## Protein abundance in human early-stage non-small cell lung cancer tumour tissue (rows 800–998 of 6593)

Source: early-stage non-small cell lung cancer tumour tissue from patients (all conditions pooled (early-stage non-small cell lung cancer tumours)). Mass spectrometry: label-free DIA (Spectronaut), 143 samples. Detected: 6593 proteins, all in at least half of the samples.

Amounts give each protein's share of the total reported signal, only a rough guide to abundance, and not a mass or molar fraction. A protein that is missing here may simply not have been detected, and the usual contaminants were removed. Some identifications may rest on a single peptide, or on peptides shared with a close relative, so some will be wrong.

800. IFI16 | 140 ppm
801. TXNL1 | 140 ppm
802. UGT2B15/UGT2B17 | 140 ppm
803. KIF5B | 140 ppm
804. MZB1 | 140 ppm
805. ACTR1A | 140 ppm
806. MYO1C | 140 ppm
807. F13A1 | 140 ppm
808. MOB4 | 140 ppm
809. NUDC | 140 ppm
810. ACOT9 | 140 ppm
811. GET3 | 140 ppm
812. CNN2 | 140 ppm
813. ATL3 | 140 ppm
814. HNRNPUL1 | 140 ppm
815. DPP7 | 140 ppm
816. TUBA4A | 140 ppm
817. ECI1 | 140 ppm
818. SCPEP1 | 140 ppm
819. SF3B1 | 140 ppm
820. KHDRBS1 | 140 ppm
821. NUP58 | 140 ppm
822. CYB5R1 | 140 ppm
823. NHERF1 | 140 ppm
824. GRHPR | 140 ppm
825. TPM2 | 140 ppm
826. C1QB | 140 ppm
827. C4BPA | 140 ppm
828. GLS | 140 ppm
829. TMED5 | 130 ppm
830. EIF3J | 130 ppm
831. RPL34 | 130 ppm
832. STMN1 | 130 ppm
833. PCOLCE | 130 ppm
834. MLEC | 130 ppm
835. MNS1 | 130 ppm
836. ING5 | 130 ppm
837. TAX1BP3 | 130 ppm
838. HNRNPA3 | 130 ppm
839. LARS1 | 130 ppm
840. ASPH | 130 ppm
841. HADH | 130 ppm
842. EHD1 | 130 ppm
843. PON2 | 130 ppm
844. ALDH16A1 | 130 ppm
845. RCN3 | 130 ppm
846. RPS12 | 130 ppm
847. GLO1 | 130 ppm
848. SYNC | 130 ppm
849. PHGDH | 130 ppm
850. GART | 130 ppm
851. UBA2 | 130 ppm
852. DDX1 | 130 ppm
853. NYAP1 | 130 ppm
854. PPP1R7 | 130 ppm
855. SEC13 | 130 ppm
856. AZGP1 | 130 ppm
857. THBS1 | 130 ppm
858. SEC31A | 130 ppm
859. CIRBP | 130 ppm
860. BCAM | 130 ppm
861. COPE | 130 ppm
862. EHD2 | 130 ppm
863. SRP14 | 130 ppm
864. EIF4A2 | 130 ppm
865. RBM8A | 130 ppm
866. GOT1 | 130 ppm
867. DLD | 130 ppm
868. ACTG2 | 130 ppm
869. FABP5 | 130 ppm
870. IGHD | 130 ppm
871. CCT7 | 130 ppm
872. POR | 130 ppm
873. SUCLA2 | 130 ppm
874. UBE2M | 130 ppm
875. MERTK | 130 ppm
876. NDUFS7 | 120 ppm
877. KPNB1 | 120 ppm
878. IDH3A | 120 ppm
879. LONP1 | 120 ppm
880. MRPL18 | 120 ppm
881. CD74 | 120 ppm
882. APEH | 120 ppm
883. NDUFS3 | 120 ppm
884. FKBP3 | 120 ppm
885. COL12A1 | 120 ppm
886. SNRPD3 | 120 ppm
887. NOL4 | 120 ppm
888. AK3 | 120 ppm
889. TMOD3 | 120 ppm
890. PTPRC | 120 ppm
891. SRPRB | 120 ppm
892. AP2B1 | 120 ppm
893. AP4M1 | 120 ppm
894. CKB | 120 ppm
895. CZIB | 120 ppm
896. YBX3 | 120 ppm
897. NUMA1 | 120 ppm
898. ANP32A | 120 ppm
899. COL21A1 | 120 ppm
900. STRAP | 120 ppm
901. P4HA1 | 120 ppm
902. ME2 | 120 ppm
903. F2 | 120 ppm
904. CBX3 | 120 ppm
905. NIPSNAP1 | 120 ppm
906. SLC25A24 | 120 ppm
907. PCK2 | 120 ppm
908. PSMD5 | 120 ppm
909. TWF2 | 120 ppm
910. SERPINF2 | 120 ppm
911. PUF60 | 120 ppm
912. HNMT | 120 ppm
913. ITGB1 | 120 ppm
914. EHMT2 | 120 ppm
915. CRYZ | 120 ppm
916. PRKAR1A | 120 ppm
917. CALM1/CALM2 | 120 ppm
918. SERBP1 | 120 ppm
919. DNAJB11 | 120 ppm
920. BZW1 | 120 ppm
921. MAP2K1 | 120 ppm
922. KNG1 | 120 ppm
923. HSD17B11 | 120 ppm
924. IARS1 | 120 ppm
925. NME3 | 120 ppm
926. CTSC | 120 ppm
927. UBE2V2 | 120 ppm
928. SRP68 | 120 ppm
929. SLC3A2 | 120 ppm
930. TPD52L2 | 110 ppm
931. CDC42 | 110 ppm
932. CYC1 | 110 ppm
933. ADAR | 110 ppm
934. PPP1CA | 110 ppm
935. SSBP1 | 110 ppm
936. TPT1 | 110 ppm
937. PFN2 | 110 ppm
938. LEMD2 | 110 ppm
939. OCIAD2 | 110 ppm
940. HNRNPUL2 | 110 ppm
941. EIF3D | 110 ppm
942. TES | 110 ppm
943. EIF4G2 | 110 ppm
944. EML4 | 110 ppm
945. ALYREF | 110 ppm
946. EPRS1 | 110 ppm
947. PAK2 | 110 ppm
948. PRAF2 | 110 ppm
949. OSBP | 110 ppm
950. HACD3 | 110 ppm
951. HSPA1L | 110 ppm
952. DSP | 110 ppm
953. NID1 | 110 ppm
954. OAS3 | 110 ppm
955. RANBP1 | 110 ppm
956. CRABP2 | 110 ppm
957. CCAR2 | 110 ppm
958. TIMP3 | 110 ppm
959. SH3BGRL | 110 ppm
960. PPCS | 110 ppm
961. RIC8B | 110 ppm
962. NLRC5 | 110 ppm
963. IMPA1 | 110 ppm
964. CAPRIN1 | 110 ppm
965. IGHA2 | 110 ppm
966. SARNP | 110 ppm
967. DNPEP | 110 ppm
968. AKR7A2 | 110 ppm
969. FHL2 | 110 ppm
970. MCTS1 | 110 ppm
971. ARFIP1 | 110 ppm
972. FARSA | 110 ppm
973. BTF3L4 | 110 ppm
974. SLC25A13 | 110 ppm
975. ADD3 | 110 ppm
976. SH3GLB1 | 110 ppm
977. NID2 | 110 ppm
978. EHD4 | 110 ppm
979. PDAP1 | 110 ppm
980. SPCS1 | 110 ppm
981. HLA-B | 110 ppm
982. RPS15 | 110 ppm
983. SFXN3 | 110 ppm
984. PAN2 | 110 ppm
985. DDX5 | 110 ppm
986. CNN3 | 110 ppm
987. DPP8 | 110 ppm
988. PRDM10 | 110 ppm
989. PARVA | 110 ppm
990. ABCB9 | 110 ppm
991. CTSS | 110 ppm
992. TMX3 | 110 ppm
993. ERAP1 | 110 ppm
994. NQO1 | 110 ppm
995. SNU13 | 100 ppm
996. RPS7 | 100 ppm
997. EIF4B | 100 ppm
998. PML | 100 ppm